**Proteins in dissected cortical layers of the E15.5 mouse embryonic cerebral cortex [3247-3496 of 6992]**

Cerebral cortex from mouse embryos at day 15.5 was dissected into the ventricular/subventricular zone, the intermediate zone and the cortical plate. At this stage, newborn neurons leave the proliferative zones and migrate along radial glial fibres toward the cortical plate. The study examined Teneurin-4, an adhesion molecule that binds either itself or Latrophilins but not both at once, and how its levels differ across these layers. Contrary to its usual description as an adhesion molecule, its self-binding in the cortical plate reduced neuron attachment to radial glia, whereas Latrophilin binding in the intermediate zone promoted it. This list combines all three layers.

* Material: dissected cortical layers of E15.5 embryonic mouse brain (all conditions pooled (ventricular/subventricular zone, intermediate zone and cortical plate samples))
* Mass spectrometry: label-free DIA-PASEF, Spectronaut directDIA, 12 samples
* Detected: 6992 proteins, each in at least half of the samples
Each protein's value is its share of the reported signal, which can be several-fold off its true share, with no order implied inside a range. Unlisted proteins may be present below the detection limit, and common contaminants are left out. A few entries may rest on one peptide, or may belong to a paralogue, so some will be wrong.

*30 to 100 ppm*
Symbol	Description
Abcf3	ATP-binding cassette sub-family F member 3
Acadvl	Very long-chain specific acyl-CoA dehydrogenase, mitochondrial
Agpat3	1-acyl-sn-glycerol-3-phosphate acyltransferase gamma
Agps	Alkyldihydroxyacetonephosphate synthase, peroxisomal
Alkbh5	RNA demethylase ALKBH5
Ano10	Anoctamin-10
Anxa2	Annexin A2
App	Amyloid-beta precursor protein
Aqr	RNA helicase aquarius
Arhgap12	Rho GTPase-activating protein 12
Arpin	Arpin
Asl	Argininosuccinate lyase
Cald1	Caldesmon 1
Ccdc51	Mitochondrial potassium channel
Ccdc88a	Girdin
Ccny	Cyclin-Y
Cdc73	Parafibromin
Cemip2	Cell surface hyaluronidase
Chd8	Chromodomain-helicase-DNA-binding protein 8
Chrac1	Chromatin accessibility complex protein 1
Cog5	Conserved oligomeric Golgi complex subunit 5
Commd9	COMM domain-containing protein 9
Cpox	Oxygen-dependent coproporphyrinogen-III oxidase, mitochondrial
Crbn	Protein cereblon
Csnk1g3	Casein kinase I isoform gamma-3
Ctc1	CST complex subunit CTC1
Cul4b	Cullin-4B
Cwc15	Spliceosome-associated protein CWC15 homolog
Cwc25	Pre-mRNA-splicing factor CWC25 homolog
Dcp1a	mRNA-decapping enzyme 1A
Dennd10	DENN domain-containing protein 10
Dicer1	Endoribonuclease Dicer
Dnajc17	DnaJ homolog subfamily C member 17
Dnajc6	Auxilin
Dock11	Dedicator of cytokinesis protein 11
Dpy19l2	Probable C-mannosyltransferase DPY19L2
Dus3l	tRNA-dihydrouridine(47) synthase
Dyrk1a	Dual specificity tyrosine-phosphorylation-regulated kinase 1A
Efnb2	Ephrin-B2
Eif1ad	Probable RNA-binding protein EIF1AD
Elac2	Zinc phosphodiesterase ELAC protein 2
Emg1	Ribosomal RNA small subunit methyltransferase NEP1
Fam241b	Protein FAM241B
Fdx1	Adrenodoxin, mitochondrial
Fkbp9	Peptidyl-prolyl cis-trans isomerase FKBP9
Fmr1	Fragile X messenger ribonucleoprotein 1
Fnbp4	Formin-binding protein 4
Fxn	Frataxin, mitochondrial
Galnt1	Polypeptide N-acetylgalactosaminyltransferase 1
Gfer	FAD-linked sulfhydryl oxidase ALR
Gne	Bifunctional UDP-N-acetylglucosamine 2-epimerase/N-acetylmannosamine kinase
Gpc2	Glypican-2
Grsf1	G-rich sequence factor 1
Herc4	Probable E3 ubiquitin-protein ligase HERC4
Ints6	Integrator complex subunit 6
Iqgap2	Ras GTPase-activating-like protein IQGAP2
Jmjd6	Bifunctional arginine demethylase and lysyl-hydroxylase JMJD6
Kgd4	Alpha-ketoglutarate dehydrogenase component 4
Kmt2b	Histone-lysine N-methyltransferase 2B
Kpna6	Importin subunit alpha-7
Larp4b	La-related protein 4B
Lemd3	Inner nuclear membrane protein Man1
Litaf	Lipopolysaccharide-induced tumor necrosis factor-alpha factor homolog
Lnpep	Leucyl-cystinyl aminopeptidase
Lsm1	U6 snRNA-associated Sm-like protein LSm1
Lyz1	Lysozyme C-1
Macrod2	ADP-ribose glycohydrolase MACROD2
Mast1	Microtubule-associated serine/threonine-protein kinase 1
Mblac2	Acyl-coenzyme A thioesterase MBLAC2
Mcmbp	Mini-chromosome maintenance complex-binding protein
Med16	Mediator of RNA polymerase II transcription subunit 16
Med25	Mediator of RNA polymerase II transcription subunit 25
Mex3b	RNA-binding protein MEX3B
Mllt11	Protein AF1q
Mob2	MOB kinase activator 2
Morf4l1	Mortality factor 4-like protein 1
Mrpl23	Large ribosomal subunit protein uL23m
Mrpl44	Large ribosomal subunit protein mL44
Mrps9	Small ribosomal subunit protein uS9m
Msmo1	Methylsterol monooxygenase 1
Mtcl2	Microtubule cross-linking factor 2
Mtif2	Translation initiation factor IF-2, mitochondrial
Mtr	Methionine synthase
Myo6	Unconventional myosin-6
Nle1	Notchless protein homolog 1
Phactr1	Phosphatase and actin regulator 1
Pias2	E3 SUMO-protein ligase PIAS2
Pip5k1c	Phosphatidylinositol 4-phosphate 5-kinase type-1 gamma
Pola1	DNA polymerase alpha catalytic subunit
Pola2	DNA polymerase alpha subunit B
Pou3f1	POU domain, class 3, transcription factor 1
Ppie	Peptidyl-prolyl cis-trans isomerase E
Ppp1r1a	Protein phosphatase 1 regulatory subunit 1A
Ppp2r2d	Serine/threonine-protein phosphatase 2A 55 kDa regulatory subunit B delta isoform
Prkag2	5'-AMP-activated protein kinase subunit gamma-2
Prkca	Protein kinase C
Prom1	Prominin-1
Prpf18	Pre-mRNA-splicing factor 18
Prpf40b	Pre-mRNA-processing factor 40 homolog B
Prps2	Ribose-phosphate pyrophosphokinase 2
Prrc1	Protein PRRC1
Psmg3	Proteasome assembly chaperone 3
Ptges2	Prostaglandin E synthase 2
Rabac1	Prenylated Rab acceptor protein 1
Rai14	Ankycorbin
Ralgapb	Ral GTPase-activating protein subunit beta
Rfc2	Replication factor C subunit 2
Rimoc1	RAB7A-interacting MON1-CCZ1 complex subunit 1
Rnf126	E3 ubiquitin-protein ligase RNF126
Rnf14	E3 ubiquitin-protein ligase RNF14
Rrp12	RRP12-like protein
Rsl1d1	Ribosomal L1 domain-containing protein 1
Rtn4ip1	NAD(P)H oxidoreductase RTN4IP1, mitochondrial
Sbk1	Serine/threonine-protein kinase SBK1
Scarb2	Lysosome membrane protein 2
Seh1l	Nucleoporin SEH1
Slc25a51	Mitochondrial nicotinamide adenine dinucleotide transporter SLC25A51
Slc39a11	Zinc transporter ZIP11
Slc39a6	Zinc transporter ZIP6
Smad1	Mothers against decapentaplegic homolog 1
Smarcd2	SWI/SNF-related matrix-associated actin-dependent regulator of chromatin subfamily D member 2
Snapin	SNARE-associated protein Snapin
Snca	Alpha-synuclein
Snx15	Sorting nexin-15
Sos1	Son of sevenless homolog 1
Sqle	Squalene monooxygenase
Ss18	Protein SSXT
Ssbp3	Single-stranded DNA-binding protein 3
Tbc1d13	TBC1 domain family member 13
Tex10	Testis-expressed protein 10
Tmem161a	Transmembrane protein 161A
Trabd	TraB domain-containing protein
Trip10	Cdc42-interacting protein 4
Tsen34	tRNA-splicing endonuclease subunit Sen34
Tssc4	U5 small nuclear ribonucleoprotein TSSC4
Txn2	Thioredoxin, mitochondrial
Txndc15	Thioredoxin domain-containing protein 15
Vipas39	Spermatogenesis-defective protein 39 homolog
Vps72	Vacuolar protein sorting-associated protein 72 homolog
Xpot	Exportin-T
Xrcc4	DNA repair protein XRCC4
Zc3h7b	Zinc finger CCCH type-containing 7B
Zc3hc1	Zinc finger C3HC-type protein 1
Zeb2	Zinc finger E-box-binding homeobox 2
Zmynd8	Zinc finger, MYND-type-containing 8
Znf668	Zinc finger protein 668

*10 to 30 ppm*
Gene	Description
5031439G07Rik	Uncharacterized protein KIAA0930 homolog
Abcb7	Iron-sulfur clusters transporter ABCB7, mitochondrial
Abhd6	Monoacylglycerol lipase ABHD6
Acsl6	Long-chain-fatty-acid--CoA ligase 6
Agrn	Agrin
Alg5	Dolichyl-phosphate beta-glucosyltransferase
Anxa3	Annexin A3
Apc	Adenomatous polyposis coli protein
Bad	Bcl2-associated agonist of cell death
Bnip3l	BCL2/adenovirus E1B 19 kDa protein-interacting protein 3-like
Camk2b	Calcium/calmodulin-dependent protein kinase type II subunit beta
Cdc26	Anaphase-promoting complex subunit CDC26
Chd1l	Chromodomain-helicase-DNA-binding protein 1-like
Clpb	Mitochondrial disaggregase
Clstn3	Calsyntenin-3
Cmc1	COX assembly mitochondrial protein homolog
Cnpy4	Protein canopy homolog 4
Cntn1	Contactin-1
Cux1	Homeobox protein cut-like
Cybc1	Cytochrome b-245 chaperone 1
Dars2	Aspartate--tRNA ligase, mitochondrial
Dbndd1	Dysbindin domain-containing protein 1
Ddx27	Probable ATP-dependent RNA helicase DDX27
Dguok	Deoxyguanosine kinase, mitochondrial
Dmxl2	DmX-like protein 2
Dnmt3a	DNA (cytosine-5)-methyltransferase 3A
Ehbp1	EH domain-binding protein 1
Elp5	Elongator complex protein 5
Ero1a	ERO1-like protein alpha
Fam117b	Protein FAM117B
Fam32a	Protein FAM32A
Fbxo21	F-box only protein 21
Gas7	Growth arrest-specific protein 7
Gca	Grancalcin
Glb1	Beta-galactosidase
Gnb4	Guanine nucleotide-binding protein subunit beta-4
Gorasp1	Golgi reassembly-stacking protein 1
Gosr1	Golgi SNAP receptor complex member 1
Gramd4	GRAM domain-containing protein 4
Gtf3c5	General transcription factor 3C polypeptide 5
Hibadh	3-hydroxyisobutyrate dehydrogenase, mitochondrial
Hivep2	Transcription factor HIVEP2
Hmgn5	High mobility group nucleosome-binding domain-containing protein 5
Homer3	Homer protein homolog 3
Inip	SOSS complex subunit C
Inppl1	Phosphatidylinositol 3,4,5-trisphosphate 5-phosphatase 2
Itih2	Inter-alpha-trypsin inhibitor heavy chain H2
Man1b1	Endoplasmic reticulum mannosyl-oligosaccharide 1,2-alpha-mannosidase
Mapk7	Mitogen-activated protein kinase 7
Mrpl3	Large ribosomal subunit protein uL3m
Mrpl41	Large ribosomal subunit protein mL41
Mrpl43	39S ribosomal protein L43, mitochondrial
Mrps5	Small ribosomal subunit protein uS5m
Msra	Mitochondrial peptide methionine sulfoxide reductase
Nadk2	NAD kinase 2, mitochondrial
Nectin2	Nectin-2
Nfatc2ip	NFATC2-interacting protein
Nipbl	Nipped-B-like protein
Nol9	Polynucleotide 5'-hydroxyl-kinase NOL9
Nsg1	Neuronal vesicle trafficking-associated protein 1
Nt5c3a	Cytosolic 5'-nucleotidase 3A
Nup37	Nucleoporin Nup37
Oard1	ADP-ribose glycohydrolase OARD1
Ovca2	Esterase OVCA2
Pacs2	Phosphofurin acidic cluster sorting protein 2
Pelo	Protein pelota homolog
Plch1	1-phosphatidylinositol 4,5-bisphosphate phosphodiesterase eta-1
Plec	Plectin
Pofut1	GDP-fucose protein O-fucosyltransferase 1
Pold3	DNA polymerase delta subunit 3
Pole4	DNA polymerase epsilon subunit 4
Ppp2r2b	Serine/threonine-protein phosphatase 2A 55 kDa regulatory subunit B beta isoform
Ppt2	Lysosomal thioesterase PPT2
Prkcd	Protein kinase C delta type
Q8C3W1	Uncharacterized protein C1orf198 homolog
Q922M7	Ashwin
Rab39b	Ras-related protein Rab-39B
Rad50	DNA repair protein RAD50
Ranbp9	Ran-binding protein 9
Rap2a	Ras-related protein Rap-2a
Rap2c	Ras-related protein Rap-2c
Rbsn	Rabenosyn-5
Rhot2	Mitochondrial Rho GTPase 2
Rogdi	Protein rogdi homolog
Scfd2	Sec1 family domain-containing protein 2
Septin8	Septin-8
Setd3	Actin-histidine N-methyltransferase
Sfrp1	Secreted frizzled-related protein 1
Slc9a6	Sodium/hydrogen exchanger 6
Spats2	Spermatogenesis-associated serine-rich protein 2
Srp9	Signal recognition particle 9 kDa protein
Stx16	Syntaxin-16
Thy1	Thy-1 membrane glycoprotein
Tpd52	Tumor protein D52
Trappc2l	Trafficking protein particle complex subunit 2-like protein
Vac14	Protein VAC14 homolog
Vsnl1	Visinin-like protein 1
Wdfy3	WD repeat and FYVE domain-containing protein 3
Wtap	Female-lethal(2)D homolog
Xkr7	XK-related protein 7
Yars2	Tyrosine--tRNA ligase, mitochondrial
Yipf3	Protein YIPF3
Yy1	Transcriptional repressor protein YY1
Zc3h11a	Zinc finger CCCH domain-containing protein 11A